actb (Actin, cytoplasmic 1), Xenopus laevis

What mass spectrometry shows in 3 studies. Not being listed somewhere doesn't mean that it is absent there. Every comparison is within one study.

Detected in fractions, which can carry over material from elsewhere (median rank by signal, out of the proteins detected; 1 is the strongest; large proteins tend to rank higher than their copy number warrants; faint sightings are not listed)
  egg extract, sucrose gradient fraction: no. 16 of 2000 (1 study)
  egg extract, chromatin: no. 120 of 1100 (2 studies, 30 to 220)

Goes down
  Rev1 depletion vs mock depletion, on UV-C treated sperm chromatin [chromatin-bound proteins from sperm chromatin incubated in Xenopus laevis egg extract]: 4.3x (n=4)